LOC100811623 – MPN domain-containing protein in Glycine max

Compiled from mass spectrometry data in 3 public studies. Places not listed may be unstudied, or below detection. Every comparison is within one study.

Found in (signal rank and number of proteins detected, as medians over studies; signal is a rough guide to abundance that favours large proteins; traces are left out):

* alternative protein food — #1400 of 4300 (1 study)
* seed — #1300 of 3500 (1 study)
* root — #3200 of 5500 (1 study)